ANXA7 (Annexin) in Macaca mulatta [F6SLV6]

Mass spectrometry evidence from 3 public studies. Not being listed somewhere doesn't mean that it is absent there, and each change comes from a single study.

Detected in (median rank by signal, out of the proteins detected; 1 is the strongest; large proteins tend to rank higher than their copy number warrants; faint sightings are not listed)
pituitary gland; no. 420 of 7200 (1 study)
aortic arch; no. 370 of 4800 (1 study)
lung; no. 440 of 6200 (1 study)
femoral vein; no. 340 of 3300 (1 study)
femoral artery; no. 370 of 3500 (1 study)
adrenal gland; no. 540 of 7100 (1 study)
spleen; no. 540 of 6400 (1 study)
cecum; no. 560 of 6500 (1 study)
carotid artery; no. 480 of 4500 (1 study)
skin of back; no. 530 of 5300 (1 study)
thyroid gland; no. 530 of 5000 (1 study)
kidney; no. 620 of 5900 (1 study)
stomach; no. 660 of 6600 (1 study)
thymus; no. 720 of 6800 (1 study)
pancreas; no. 640 of 5300 (1 study)
ileocecum; no. 690 of 5300 (1 study)
skeletal muscle; no. 470 of 2000 (1 study)
hippocampus; no. 820 of 5800 (1 study)
fallopian tube; no. 960 of 6400 (1 study)
facial skin; no. 700 of 3400 (1 study)
uterus; no. 860 of 4800 (1 study)
hypothalamus; no. 990 of 6100 (1 study)
liver; no. 910 of 4900 (1 study)
ovary; no. 870 of 4400 (1 study)
superior temporal gyrus; no. 1000 of 6000 (1 study)
duodenum; no. 1000 of 5900 (1 study)
supramarginal gyrus; no. 1100 of 6200 (1 study)
frontal pole; no. 1100 of 6000 (1 study)
primary visual cortex; no. 540 of 1200 (1 study)
entorhinal cortex; no. 590 of 1300 (1 study)
seminal plasma; no. 880 of 1600 (1 study)
heart; no. 1300 of 3300 (1 study)